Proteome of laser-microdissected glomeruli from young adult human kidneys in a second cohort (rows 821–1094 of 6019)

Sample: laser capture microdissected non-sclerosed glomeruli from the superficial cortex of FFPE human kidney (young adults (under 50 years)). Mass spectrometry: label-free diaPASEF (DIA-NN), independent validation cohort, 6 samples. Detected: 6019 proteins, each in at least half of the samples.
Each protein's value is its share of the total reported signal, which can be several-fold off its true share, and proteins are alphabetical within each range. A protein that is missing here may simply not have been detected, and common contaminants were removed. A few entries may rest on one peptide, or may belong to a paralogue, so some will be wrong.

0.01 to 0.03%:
- ABI1 Abl interactor 1
- ABLIM2 Actin-binding LIM protein 2
- ACADSB Short/branched chain specific acyl-CoA dehydrogenase, mitochondrial
- ACADVL Very long-chain specific acyl-CoA dehydrogenase, mitochondrial
- ACSF2 Medium-chain acyl-CoA ligase ACSF2, mitochondrial
- ACTN3 Alpha-actinin-3
- ADH5 Alcohol dehydrogenase class-3
- AFDN Afadin
- AGT Angiotensinogen
- AIF1L Allograft inflammatory factor 1-like
- AIP AH receptor-interacting protein
- AKAP12 A-kinase anchor protein 12
- AKR1B1 Aldo-keto reductase family 1 member B1
- AKR7A3 Aldo-keto reductase family 7 member A3
- ALDH1L1 Cytosolic 10-formyltetrahydrofolate dehydrogenase
- ALYREF THO complex subunit 4
- ANGPTL6 Angiopoietin-related protein 6
- ANKFY1 Rabankyrin-5
- AP2B1 AP-2 complex subunit beta
- APEH Acylamino-acid-releasing enzyme
- API5 Apoptosis inhibitor 5
- APOC3 Apolipoprotein C-III
- APOH Beta-2-glycoprotein 1
- APPL1 DCC-interacting protein 13-alpha
- ARCN1 Coatomer subunit delta
- ARFIP1 Arfaptin-1
- ARL6IP5 PRA1 family protein 3
- ARRB1 Beta-arrestin-1
- ATOX1 Copper transport protein ATOX1
- ATP2B4 Plasma membrane calcium-transporting ATPase 4
- ATP6V0A1 V-type proton ATPase 116 kDa subunit a 1
- ATP6V0D1 V-type proton ATPase subunit d 1
- BAG6 Large proline-rich protein BAG6
- BANF1 Barrier-to-autointegration factor
- BDH2 Dehydrogenase/reductase SDR family member 6
- BROX BRO1 domain-containing protein BROX
- C8B Complement component C8 beta chain
- CACNG6 Voltage-dependent calcium channel gamma-6 subunit
- CALU Calumenin
- CARHSP1 Calcium-regulated heat-stable protein 1
- CARS1 Cysteine--tRNA ligase, cytoplasmic
- CBX3 Chromobox protein homolog 3
- CCT4 T-complex protein 1 subunit delta
- CCT6A T-complex protein 1 subunit zeta
- CD151 CD151 antigen
- CDC42 Cell division control protein 42 homolog
- CDC5L Cell division cycle 5-like protein
- CDH5 Cadherin-5
- CFB Complement factor B
- CGNL1 Cingulin-like protein 1
- CHMP4B Charged multivesicular body protein 4b
- CLTA Clathrin light chain A
- CMBL Carboxymethylenebutenolidase homolog
- CNPY2 Protein canopy homolog 2
- COASY Bifunctional coenzyme A synthase
- COL5A2 Collagen alpha-2(V) chain
- COPG1 Coatomer subunit gamma-1
- COX4I1 Cytochrome c oxidase subunit 4 isoform 1, mitochondrial
- COX5A Cytochrome c oxidase subunit 5A, mitochondrial
- CPQ Carboxypeptidase Q
- CPT1A Carnitine O-palmitoyltransferase 1, liver isoform
- CRYL1 Lambda-crystallin homolog
- CSNK2B Casein kinase II subunit beta
- CSRP2 Cysteine and glycine-rich protein 2
- CTNNA1 Catenin alpha-1
- CTSB Cathepsin B
- CTSG Cathepsin G
- DAG1 Dystroglycan 1
- DARS1 Aspartate--tRNA ligase, cytoplasmic
- DAZAP1 DAZ-associated protein 1
- DCTN1 Dynactin subunit 1
- DLAT Dihydrolipoyllysine-residue acetyltransferase component of pyruvate dehydrogenase complex, mitochondrial
- DPEP1 Dipeptidase 1
- DUSP3 Dual specificity protein phosphatase 3
- ECH1 Delta(3,5)-Delta(2,4)-dienoyl-CoA isomerase, mitochondrial
- ECHDC1 Ethylmalonyl-CoA decarboxylase
- EFHD1 EF-hand domain-containing protein D1
- EHD1 EH domain-containing protein 1
- EIF3A Eukaryotic translation initiation factor 3 subunit A
- ELANE Neutrophil elastase
- ELAVL1 ELAV-like protein 1
- ELOB Elongin-B
- ETF1 Eukaryotic peptide chain release factor subunit 1
- EWSR1 RNA-binding protein EWS
- EXOC3L2 Exocyst complex component 3-like protein 2
- FAHD2A Oxaloacetate tautomerase FAHD2A, mitochondrial
- FBLIM1 Filamin-binding LIM protein 1
- FBLN5 Fibulin-5
- FGL1 Fibrinogen-like protein 1
- FH Fumarate hydratase, mitochondrial
- FLII Protein flightless-1 homolog
- FLOT2 Flotillin-2
- GMPR2 GMP reductase 2
- GNA13 Guanine nucleotide-binding protein subunit alpha-13
- GNG12 Guanine nucleotide-binding protein G(I)/G(S)/G(O) subunit gamma-12
- GPD1L Glycerol-3-phosphate dehydrogenase 1-like protein
- GPX1 Glutathione peroxidase 1
- GYG1 Glycogenin-1
- HBG1 Hemoglobin subunit gamma-1
- HIBADH 3-hydroxyisobutyrate dehydrogenase, mitochondrial
- HIBCH 3-hydroxyisobutyryl-CoA hydrolase, mitochondrial
- HINT1 Adenosine 5'-monophosphoramidase HINT1
- HK1 Hexokinase-1
- HMGN4 High mobility group nucleosome-binding domain-containing protein 4
- HNRNPR Heterogeneous nuclear ribonucleoprotein R
- HNRNPUL2 Heterogeneous nuclear ribonucleoprotein U-like protein 2
- HSD17B4 Peroxisomal multifunctional enzyme type 2
- HSPA4 Heat shock 70 kDa protein 4
- HSPBP1 Hsp70-binding protein 1
- IDH3A Isocitrate dehydrogenase [NAD] subunit alpha, mitochondrial
- IGFBP7 Insulin-like growth factor-binding protein 7
- IGKV2D-29 Immunoglobulin kappa variable 2D-29
- ILF2 Interleukin enhancer-binding factor 2
- ILF3 Interleukin enhancer-binding factor 3
- ITGA5 Integrin alpha-5
- KARS1 Lysine--tRNA ligase
- KAT7 Histone acetyltransferase KAT7
- KBTBD11 Kelch repeat and BTB domain-containing protein 11
- KLC1 Kinesin light chain 1
- KRT8 Keratin, type II cytoskeletal 8
- LAMTOR1 Ragulator complex protein LAMTOR1
- LAMTOR3 Ragulator complex protein LAMTOR3
- LANCL1 Glutathione S-transferase LANCL1
- LCP1 Plastin-2
- LGALS8 Galectin-8
- LIMA1 LIM domain and actin-binding protein 1
- LMNB1 Lamin-B1
- LRG1 Leucine-rich alpha-2-glycoprotein
- LRP2 Low-density lipoprotein receptor-related protein 2
- MAOA Amine oxidase [flavin-containing] A
- MAP1B Microtubule-associated protein 1B
- MAP6 Microtubule-associated protein 6
- MAPK3 Mitogen-activated protein kinase 3
- MARCKSL1 MARCKS-related protein
- MAT2A S-adenosylmethionine synthase isoform type-2
- MATR3 Matrin-3
- MCTS1 Malignant T-cell-amplified sequence 1
- MECP2 Methyl-CpG-binding protein 2
- MLEC Malectin
- MTDH Protein LYRIC
- MTHFD1 C-1-tetrahydrofolate synthase, cytoplasmic
- MYH14 Myosin-14
- NACA Nascent polypeptide-associated complex subunit alpha, muscle-specific form
- NAP1L4 Nucleosome assembly protein 1-like 4
- NAPA Alpha-soluble NSF attachment protein
- NAT8 N-acetyltransferase 8
- NCKAP1 Nck-associated protein 1
- NDUFB9 NADH dehydrogenase [ubiquinone] 1 beta subcomplex subunit 9
- NDUFV1 NADH dehydrogenase [ubiquinone] flavoprotein 1, mitochondrial
- NFASC Neurofascin
- NIT1 Deaminated glutathione amidase
- NIT2 Omega-amidase NIT2
- NME2 Nucleoside diphosphate kinase B
- NNT NAD(P) transhydrogenase, mitochondrial
- NQO2 Ribosyldihydronicotinamide dehydrogenase [quinone]
- NRIP2 Nuclear receptor-interacting protein 2
- NUCB1 Nucleobindin-1
- NUMA1 Nuclear mitotic apparatus protein 1
- OTUB1 Ubiquitin thioesterase OTUB1
- PA2G4 Proliferation-associated protein 2G4
- PAFAH1B3 Platelet-activating factor acetylhydrolase IB subunit alpha1
- PAWR PRKC apoptosis WT1 regulator protein
- PCCA Propionyl-CoA carboxylase alpha chain, mitochondrial
- PDHB Pyruvate dehydrogenase E1 component subunit beta, mitochondrial
- PDIA4 Protein disulfide-isomerase A4
- PGLYRP2 N-acetylmuramoyl-L-alanine amidase
- PGM1 Phosphoglucomutase-1
- PHGDH D-3-phosphoglycerate dehydrogenase
- PICALM Phosphatidylinositol-binding clathrin assembly protein
- PKP4 Plakophilin-4
- PLD3 5'-3' exonuclease PLD3
- PLPP3 Phospholipid phosphatase 3
- PNPO Pyridoxine-5'-phosphate oxidase
- PON2 Serum paraoxonase/arylesterase 2
- POSTN Periostin
- POTEF POTE ankyrin domain family member F
- PPP1CA Serine/threonine-protein phosphatase PP1-alpha catalytic subunit
- PPP1R7 Protein phosphatase 1 regulatory subunit 7
- PRKDC DNA-dependent protein kinase catalytic subunit
- PRX Periaxin
- PSMA7 Proteasome subunit alpha type-7
- PSMB4 Proteasome subunit beta type-4
- PSMC2 26S proteasome regulatory subunit 7
- PSMC5 26S proteasome regulatory subunit 8
- PSMD2 26S proteasome non-ATPase regulatory subunit 2
- PSMD5 26S proteasome non-ATPase regulatory subunit 5
- PSMF1 Proteasome inhibitor PI31 subunit
- PYGL Glycogen phosphorylase, liver form
- QARS1 Glutamine--tRNA ligase
- RAB5A Ras-related protein Rab-5A
- RAB5B Ras-related protein Rab-5B
- RABL6 Rab-like protein 6
- RAI14 Ankycorbin
- RALB Ras-related protein Ral-B
- RALY RNA-binding protein Raly
- RBBP4 Histone-binding protein RBBP4
- RBCK1 RanBP-type and C3HC4-type zinc finger-containing protein 1
- RBM14 RNA-binding protein 14
- RBPMS RNA-binding protein with multiple splicing
- RIPOR1 Rho family-interacting cell polarization regulator 1
- RMDN3 Regulator of microtubule dynamics protein 3
- RPL10A Large ribosomal subunit protein uL1
- RPL13A Large ribosomal subunit protein uL13
- RPL14 Large ribosomal subunit protein eL14
- RPL3 Large ribosomal subunit protein uL3
- RPL5 Large ribosomal subunit protein uL18
- RPLP0 Large ribosomal subunit protein uL10
- RPS15A Small ribosomal subunit protein uS8
- RPS23 Small ribosomal subunit protein uS12
- RPS6 Small ribosomal subunit protein eS6
- RTRAF RNA transcription, translation and transport factor protein
- S100A10 Protein S100-A10
- S100A13 Protein S100-A13
- SACM1L Phosphatidylinositol-3-phosphatase SAC1
- SARS1 Serine--tRNA ligase, cytoplasmic
- SBDS Ribosome maturation protein SBDS
- SEC24C Protein transport protein Sec24C
- SEC31A Protein transport protein Sec31A
- SEPTIN8 Septin-8
- SERPINF2 Alpha-2-antiplasmin
- SERPINH1 Serpin H1
- SF3B2 Splicing factor 3B subunit 2
- SH3BGRL2 SH3 domain-binding glutamic acid-rich-like protein 2
- SH3BGRL3 SH3 domain-binding glutamic acid-rich-like protein 3
- SH3GLB2 Endophilin-B2
- SHANK3 SH3 and multiple ankyrin repeat domains protein 3
- SHMT1 Serine hydroxymethyltransferase, cytosolic
- SLC25A13 Electrogenic aspartate/glutamate antiporter SLC25A13, mitochondrial
- SLC44A2 Choline transporter-like protein 2
- SMC1A Structural maintenance of chromosomes protein 1A
- SNRPD1 Small nuclear ribonucleoprotein Sm D1
- SNTB2 Beta-2-syntrophin
- SNX1 Sorting nexin-1
- SPCS2 Signal peptidase complex subunit 2
- SRSF7 Serine/arginine-rich splicing factor 7
- SRSF9 Serine/arginine-rich splicing factor 9
- SSBP1 Single-stranded DNA-binding protein, mitochondrial
- SSR4 Translocon-associated protein subunit delta
- STMN1 Stathmin
- STT3A Dolichyl-diphosphooligosaccharide--protein glycosyltransferase subunit STT3A
- STXBP1 Syntaxin-binding protein 1
- SUB1 Activated RNA polymerase II transcriptional coactivator p15
- SUCLG2 Succinate--CoA ligase [GDP-forming] subunit beta, mitochondrial
- TANC2 Protein TANC2
- THBS1 Thrombospondin-1
- THRAP3 Thyroid hormone receptor-associated protein 3
- TMEM43 Transmembrane protein 43
- TNKS1BP1 182 kDa tankyrase-1-binding protein
- TOLLIP Toll-interacting protein
- TOMM22 Mitochondrial import receptor subunit TOM22 homolog
- TRAP1 Heat shock protein 75 kDa, mitochondrial
- TXNDC12 Thioredoxin domain-containing protein 12
- TXNDC17 Thioredoxin domain-containing protein 17
- TXNDC5 Thioredoxin domain-containing protein 5
- TYRO3 Tyrosine-protein kinase receptor TYRO3
- U2AF2 Splicing factor U2AF 65 kDa subunit
- UBE2I SUMO-conjugating enzyme UBC9
- UBE2K Ubiquitin-conjugating enzyme E2 K
- UBQLN1 Ubiquilin-1
- UCHL1 Ubiquitin carboxyl-terminal hydrolase isozyme L1
- UGP2 UTP--glucose-1-phosphate uridylyltransferase
- UGT1A9 UDP-glucuronosyltransferase 1A9
- UQCRC1 Cytochrome b-c1 complex subunit 1, mitochondrial
- UQCRC2 Cytochrome b-c1 complex subunit 2, mitochondrial
- USO1 General vesicular transport factor p115
- UTRN Utrophin
- VARS1 Valine--tRNA ligase
- VASN Vasorin
- VWF von Willebrand factor
- WASF2 Actin-binding protein WASF2
- WFS1 Wolframin
- XRN2 5'-3' exoribonuclease 2
- YAP1 Transcriptional coactivator YAP1
- YBX1 Y-box-binding protein 1